== Mus musculus Carbonyl reductase [NADPH] 2 (Cbr2) ==

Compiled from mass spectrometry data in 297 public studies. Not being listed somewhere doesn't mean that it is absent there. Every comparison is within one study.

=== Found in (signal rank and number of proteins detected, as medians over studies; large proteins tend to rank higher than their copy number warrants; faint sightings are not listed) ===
• alveolar type 2 cells  #1 of 3700 (1 study)
• type II pneumocytes  #1 of 1600 (1 study)
• lung  #8 of 5000 (22 studies, middle half 4 to 12)
• cortical thymic epithelial cells  #9 of 2900 (1 study)
• trachea  #6 of 1300 (1 study)
• alveolar macrophages  #45 of 4000 (1 study)
• lung tumor  #62 of 5000 (2 studies, 13 to 110)
• aortic root  #53 of 2400 (1 study)
• dorsal root ganglion macrophages  #52 of 1900 (1 study)
• EpH4 cells  #58 of 1800 (1 study)
• lung endothelial cells  #44 of 900 (1 study)
• prostate  #89 of 3100 (2 studies, 78 to 100)
• superior mesenteric artery  #82 of 2400 (1 study)
• back skin dermis  #73 of 1900 (1 study)
• thoracic aorta  #130 of 4400 (2 studies, 82 to 180)
• pulmonary artery smooth muscle cells  #98 of 2200 (1 study)
• ear dermis  #110 of 2000 (1 study)
• bronchoalveolar lavage fluid  #55 of 320 (5 studies, 18 to 120)
• aorta  #170 of 2800 (6 studies, 89 to 330)
• aortic arch  #140 of 1700 (3 studies, 140 to 390)
• lacrimal gland  #140 of 1500 (1 study)
• thymus  #330 of 7900 (2 studies, 180 to 480)
• cornea  #130 of 1000 (2 studies)
• cornea (Mus musculus with Homo sapiens)  #120 of 830 (1 study)
• tear fluid  #200 of 1300 (2 studies, 68 to 320)
• subcutaneous white adipose tissue  #490 of 6100 (3 studies, 470 to 500)
• preosteoclasts  #500 of 5600 (1 study)
• carotid artery  #120 of 300 (1 study)
• liver-recruited macrophages  #460 of 4600 (1 study)
• cultured microglia  #600 of 7000 (1 study)
• paw skin  #610 of 6900 (2 studies, 580 to 640)
• calvarial osteoblasts  #510 of 4800 (1 study)
• 3T3-L1 adipocytes  #400 of 2200 (1 study)
• peritoneal macrophages  #750 of 6800 (1 study)
• MC3T3 cells  #200 of 480 (1 study)
• C2C12 myotubes  #590 of 3800 (3 studies, 310 to 1700)
• microglia  #780 of 6300 (7 studies, 250 to 4200)
• adipose tissue  #800 of 6500 (1 study)
• subcutaneous adipose tissue  #810 of 6200 (2 studies, 780 to 850)
• pancreatic ductal adenocarcinoma xenograft (Homo sapiens with Mus musculus)  #600 of 2800 (1 study)
• sublingual gland  #720 of 3900 (1 study)
• circle of Willis  #760 of 4000 (1 study)
• lung neutrophils  #790 of 4000 (2 studies, 100 to 1500)
• muscle-tendon junction  #730 of 3400 (1 study)
• sciatic nerve  #1000 of 6400 (5 studies, 750 to 2000)
• rectus femoris muscle  #670 of 2700 (1 study)
• left atrium  #980 of 5300 (2 studies, 730 to 1200)
• splenic red pulp macrophages  #1100 of 6400 (1 study)
• gonadal adipose tissue  #1100 of 6400 (1 study)
• stomach  #1200 of 7400 (2 studies, 940 to 1400)
• saliva  #740 of 2700 (1 study)
• skin  #670 of 2200 (2 studies, 660 to 690)
• cecal submucosal edema  #670 of 2100 (1 study)
• epididymal white adipose tissue  #1000 of 4800 (5 studies, 640 to 1300)
• TtT/GF cells  #660 of 2000 (1 study)
• right atrium  #1100 of 5500 (2 studies, 550 to 1700)
• seminal vesicle  #370 of 560 (1 study)
• gonadal white adipose tissue  #520 of 1000 (1 study)
• gonadal white adipocytes  #1400 of 7600 (1 study)
• visceral adipose tissue  #1300 of 6300 (2 studies, 1100 to 1600)
• hepatocellular carcinoma tumor  #560 of 1100 (1 study)
• bone marrow-derived macrophages  #1300 of 5600 (10 studies, middle half 1100 to 1600)
• cardiomyocytes  #1300 of 5500 (1 study)
• tendon  #970 of 3000 (2 studies, 400 to 1500)
• submandibular gland  #1100 of 3900 (1 study)
• skeletal muscle  #1000 of 3300 (13 studies, middle half 940 to 1200)
• distal colon  #1400 of 6000 (1 study)
• brain endothelial cells  #1300 of 4900 (4 studies, 260 to 3600)
• heart left ventricle  #1300 of 4600 (4 studies, 690 to 1500)
• mammary xenograft tumor (Homo sapiens with Mus musculus)  #1700 of 8100 (1 study)
• LM3 cells  #1500 of 5800 (1 study)
• right ventricle  #1400 of 4900 (3 studies, 1000 to 1800)
• NIH-3T3 cells  #1400 of 4900 (3 studies, 1300 to 1400)
• embryonic fibroblasts  #1600 of 6400 (17 studies, middle half 980 to 2600)
• C2C12 myoblasts  #850 of 1700 (1 study)
• gastrocnemius muscle  #1100 of 3100 (6 studies, 870 to 1400)
• peritoneal exudate cells  #1400 of 4700 (1 study)
• colon epithelial cells  #1700 of 6800 (3 studies, 1100 to 2600)
• olfactory bulb  #1100 of 2800 (1 study)
• muscle  #1300 of 3500 (1 study)
• tibialis anterior muscle  #1100 of 2300 (2 studies)
• left ventricle  #1600 of 4900 (4 studies, 1300 to 1900)
• heart  #1500 of 4100 (25 studies, middle half 1200 to 1600)
• forepaw  #1400 of 3500 (1 study)
• colon epithelium (Mus musculus with Citrobacter rodentium)  #1900 of 6300 (1 study)
• soleus muscle  #1600 of 4500 (6 studies, 1100 to 2800)
• colon (Mus musculus with Citrobacter rodentium)  #1700 of 4700 (1 study)
• BV-2 cells  #2300 of 8100 (1 study)
• heart infarct border zone  #1400 of 2900 (1 study)
• pancreas  #2200 of 7400 (2 studies, 1900 to 2500)
• large intestine  #2200 of 7300 (1 study)
• C2C12 cells  #2000 of 6100 (2 studies, 1800 to 2300)
• back skin  #1600 of 3600 (1 study)
• brown adipose tissue  #1800 of 4700 (8 studies, middle half 1500 to 2100)
• fibroblasts  #2100 of 6400 (2 studies, 870 to 3300)
• mIMCD3 cells  #2000 of 5400 (1 study)
• immortalized macrophages  #1600 of 3400 (2 studies, 1300 to 1800)
• cerebrospinal fluid  #1500 of 2800 (1 study)
• kidney (Mus musculus with Mouse kidney parvovirus)  #1300 of 2100 (1 study)
• synovial fluid  #1200 of 2000 (1 study)
• proximal colon  #2200 of 5900 (1 study)
• testis  #2200 of 5900 (7 studies, 1100 to 3500)
• diaphragm  #2200 of 6100 (1 study)
• peritoneal mast cells  #2000 of 4700 (1 study)
• quadriceps muscle  #1600 of 3100 (3 studies, 1100 to 2000)
• cecum  #1900 of 4200 (1 study)
• colon  #1800 of 3700 (10 studies, middle half 1300 to 2600)
• forebrain  #2600 of 7600 (1 study)
• Pfa1 cells  #2000 of 4100 (1 study)
• dorsal root ganglion  #2800 of 7900 (3 studies, 2700 to 3400)
• GT1-7 cells  #2100 of 3700 (1 study)
• neuroblastoma tumor  #3100 of 8200 (2 studies, 1300 to 4800)
• intestinal crypts  #2200 of 4100 (1 study)
• intestinal epithelial cells  #2900 of 7300 (1 study)
• cortical astrocytes  #3000 of 6500 (1 study)
• sperm  #2400 of 4200 (3 studies, 1600 to 3200)
• round spermatids  #2800 of 5200 (1 study)
• blood basophils  #2500 of 3700 (1 study)
• cerebral cortex  #3500 of 6800 (1 study)
• CLU177 cells  #2800 of 4100 (1 study)
• kidney  #3400 of 6200 (6 studies, 2200 to 4000)
• brain  #4400 of 9400 (3 studies, 2200 to 4900)
• tenocytes  #3700 of 6200 (1 study)
• intestine  #4300 of 8000 (1 study)
• kidney tubules  #3900 of 6600 (1 study)
• ovary  #4000 of 6900 (2 studies, 3600 to 4300)
• forearm bone  #3900 of 6400 (1 study)
• pelvis  #3800 of 6100 (1 study)
• hypothalamus  #4000 of 6300 (1 study)
• spinal cord macrophages  #5000 of 8400 (1 study)
• spleen  #5400 of 8300 (3 studies, 3600 to 5600)

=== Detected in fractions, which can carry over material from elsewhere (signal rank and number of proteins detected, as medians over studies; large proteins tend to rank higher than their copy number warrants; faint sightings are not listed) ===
• lung, soluble fraction  #3 of 1900 (1 study)
• lung, nuclear extract  #7 of 7400 (1 study)
• lung, insoluble fraction  #8 of 2000 (1 study)
• lung, integral membranes  #47 of 2200 (1 study)
• bronchoalveolar lavage fluid, extracellular vesicles  #32 of 280 (2 studies, 10 to 53)
• blood serum, depleted of abundant proteins  #160 of 1700 (2 studies, 140 to 180)
• skeletal muscle, soluble fraction  #260 of 3100 (1 study)
• brown adipocytes, mitochondria  #350 of 3200 (1 study)
• heart, mitochondria  #270 of 1400 (4 studies, 220 to 550)
• skeletal muscle, mitochondria  #280 of 1000 (1 study)
• lung, extracellular vesicles  #460 of 2600 (1 study)
• gastrocnemius muscle, soluble fraction  #770 of 4300 (1 study)
• heart left ventricle, soluble fraction  #770 of 3800 (1 study)
• brain microvessels, microvascular fragments  #1200 of 9100 (1 study)
• heart, membranes  #960 of 3800 (2 studies, 650 to 1300)
• gonadal white adipocytes, culture medium  #1500 of 6900 (1 study)

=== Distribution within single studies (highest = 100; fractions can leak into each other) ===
• lung 100, heart 13, liver 13, spleen 13, down to cerebellum 11
• lung 100, kidney 1, thymus 1, spleen 1
• tendon 100, muscle-tendon junction 33, skeletal muscle 19
• cultured microglia 100, BV-2 cells 10, microglia 4
• kidney 100, brain 84, liver 31
• lung 100, subcutaneous white adipose tissue 9, gonadal adipose tissue 3, skeletal muscle 3, down to small intestine 1
• paw skin 100, sciatic nerve 75, dorsal root ganglion 16, dorsal spinal cord 3
• fractions of 4T1 cells: blebbisomes 100, 2800 g pellet 61, large extracellular vesicles 40, motile vesicles 35, down to small extracellular vesicles 3

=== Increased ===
• Lactobacillus reuteri lysate vs untreated, day 2 of differentiation — 3T3-L1 adipocytes differentiated in culture — 2.6-fold (n=4)
• Zbed6 knockout vs wild type — C2C12 mouse myoblast cells — 3.1-fold
• spared nerve injury vs sham, 7 days after surgery — L3-5 dorsal root ganglia of 12-week-old male mice — 1.6-fold (n=6)
• oxaliplatin (50 uM, 48 h) vs vehicle — cultured dorsal root ganglion explants of adult wild-type mice — 1.5-fold (n=4)
• oxaliplatin (25 uM, 48 h) vs vehicle — cultured dorsal root ganglion explants of adult wild-type mice — 1.6-fold (n=4)
• heterozygous Chchd10 mutant knock-in vs wild type — heart tissue of mice — 1.9-fold (n=4)
• Twnk knockout vs control — Percoll-purified mitochondria from hearts of mice — 2.8-fold (n=3)
• Lrpprc knockout vs control at 7 weeks of age — Percoll-purified mitochondria from hearts of mice — 2.8-fold (n=4)
• liver-specific Uox knockout vs control — kidney of mice with hepatocyte-specific Uox deletion and control mice — 2.2-fold (n=6)
• HCC recurrence vs no recurrence — distant normal liver tissue of mice with hepatocellular carcinoma — 4.6-fold (n=7)
• cisplatin-treated alveolar lesions vs vehicle-treated central lesions — microdissected small cell lung cancer tumor areas from formalin-fixed lungs of RPF genetically engineered mice — 2.3-fold (n=3)
• treated vs untreated — proximal colon of mice — 1.9-fold (n=8)
• PolgA mtDNA mutator vs wild type, both sedentary — striatum of 30-week-old male mice — 1.5-fold (n=4)
• human aromatase overexpression (AROM+) vs wild type — testis of 11-month-old male mice — 2.9-fold (n=3)
• Mov10l1 conditional knockout vs littermate control — testes of adult mice — 1.8-fold (n=5)
• NHWD870 (4 mg/kg, 3 weeks) vs untreated — testis of six-week-old male C57 mice — 1.5-fold (n=3)

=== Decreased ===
• Lactobacillus reuteri lysate vs untreated, day 8 of differentiation — 3T3-L1 adipocytes differentiated in culture — 1.6-fold (n=4)
• high-fat diet vs normal chow diet — aorta arch of adult male Ldlr-/- mice — 1.6-fold (n=5)
• high-fat diet vs regular chow diet, 6 months — aorta of Ldlr-deficient mice — 2-fold (n=4)
• smooth muscle Srf knockout vs Cre-negative control — whole aorta of Srf-floxed mice treated with tamoxifen — 2.3-fold (n=6)
• carbon black (162 µg, day 1) vs vehicle control — bronchoalveolar lavage fluid of mice after intratracheal instillation — 13-fold (n=3)
• LPS (48 h) vs unchallenged, wild type mice — bronchoalveolar lavage fluid of mice — 11-fold
• LPS (48 h) vs unchallenged, mannose receptor knockout mice — bronchoalveolar lavage fluid of mice — 9.4-fold
• unstable plaque vs healthy plaque-free artery — carotid artery and aortic vessel segments of ApoE-/- C57BL/6J mice on a high-fat diet after tandem stenosis surgery — 2.3-fold (n=8)
• wild-type C. rodentium-attached cells (6 dpi) vs uninfected — EpCAM+ colonic epithelial cells sorted from distal colon of C57BL/6 mice — 1.4-fold (n=3)
• CRM12 C. rodentium-attached cells (6 dpi) vs uninfected — EpCAM+ colonic epithelial cells sorted from distal colon of C57BL/6 mice — 1.4-fold (n=3)
• cardiac-specific Cox10 knockout vs wild type — heart of young mice — 1.7-fold (n=5)
• Rbm20 R636Q knock-in vs wild type — NP-40 soluble fraction of left ventricles of 14-17 week old mice — 1.5-fold (n=6)
• Kdm5b knockout pool vs wild type, both with interleukin-4 for 24 h — immortalized adult-derived mouse microglial (IMG) cells — 2.2-fold (n=3)
• LPS (6 h) vs untreated — immortalized mouse macrophages (wild type) — 3.7-fold (n=3)
• LPS (24 h) vs untreated — immortalized mouse macrophages (wild type) — 2.9-fold (n=3)
• LPS (6 h) vs untreated, in MARCKS knockout cells — immortalized mouse macrophages with CRISPR MARCKS knockout — 3-fold (n=3)
• LPS (24 h) vs untreated, in MARCKS knockout cells — immortalized mouse macrophages with CRISPR MARCKS knockout — 3.4-fold (n=3)
• high-fat diet-induced obesity vs chow-fed control — inguinal white adipose tissue of adult male C57BL/6J mice — 3.4-fold (n=5)
• high-fat diet vs normal chow diet — liver of mice — 1.5-fold (n=8)
• H5N1 NS1 mutant (7 d) vs mock — lungs of 22-week-old C57BL/6J mice — 3.6-fold (n=3)
• bleomycin-induced fibrosis at day 28 vs healthy day 0 — lung tissue of mice — 2.9-fold (n=4)
• bleomycin vs saline, in Vcan heterozygous mice — lung tissue of mice — 3.3-fold (n=3)
• bleomycin (21 days) vs PBS, in wild type — lung of adult C57BL/6J mice — 2-fold (n=3)
• low arginine vs normal arginine medium, both with DMSO — mouse MBEC4 brain microvascular endothelial cells — 1.8-fold (n=3)
• low arginine vs normal arginine medium, both with GCN2iB — mouse MBEC4 brain microvascular endothelial cells — 1.8-fold (n=3)
• APP NL-G-F knock-in vs wild type, 6 months old — CD11b-positive microglia isolated from cerebrum of mice — 1.7-fold (n=3)
• APP NL-G-F knock-in vs wild type, 12 months old — CD11b-positive microglia isolated from cerebrum of mice — 2.1-fold (n=3)
• Erk1 R84H vs wild-type Erk1, day 1 — NIH3T3 mouse fibroblast stable clones expressing human Erk1 — 4.1-fold (n=3)
• Erk1 R84H vs wild-type Erk1, day 3 — NIH3T3 mouse fibroblast stable clones expressing human Erk1 — 3.5-fold (n=3)
• CAG-TFAM overexpression vs control — skeletal muscle of C57BL/6N mice — 2.3-fold (n=4)
• skin incision vs sham — skin of mice — 1.7-fold (n=3)
• high-fat diet vs control diet — subcutaneous white adipose tissue of adult male C57BL/6 mice — 2.3-fold (n=6)
• smooth muscle-specific LRP1 knockout vs wild type — superior mesenteric artery of 14-week-old mice — 7.6-fold (n=4)

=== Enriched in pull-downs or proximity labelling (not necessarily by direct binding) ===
• B2 SINE 5' fragment RNA pull-down vs biotin-only pull-down — sciatic nerve axoplasm of mice, pulled down with biotinylated RNA — 4.6-fold (n=3)
• B2 SINE 3' fragment RNA pull-down vs biotin-only pull-down — sciatic nerve axoplasm of mice, pulled down with biotinylated RNA — 3.4-fold (n=3)

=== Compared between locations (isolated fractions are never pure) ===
• MoVes vs small EVs — extracellular vesicles from mouse 4T1 breast cancer cells — 14-fold higher (n=3)
• cTECs vs mTECs — Mus musculus — 2.2-fold higher (n=3)
• dorsal spinal cord vs dorsal root ganglia — Mus musculus — 5.2-fold lower (n=6)
• heart vs brown adipose tissue — Mus musculus mitochondria — 2.3-fold higher (n=5)
• heart vs skeletal muscle mitochondria, fed — Mus musculus mitochondria — 8.2-fold lower (n=5)
• liver vs brain — Mus musculus — 2.7-fold lower (n=2)
• lung vs kidney — Mus musculus — 39000-fold higher (n=3)
• lung vs liver, ZT7 — Mus musculus nuclear extract — 500-fold higher (n=3)
• lung vs liver, ZT10 — Mus musculus nuclear extract — 100-fold higher (n=3)
• pDC vs cDC2 — Mus musculus — 3.1-fold lower (n=4)
• tendon vs central muscle — soleus muscle of mice, dissected into parts — 5.2-fold higher (n=4)
• tendon vs muscle-tendon junction — soleus muscle of mice, dissected into parts — 3-fold higher (n=4)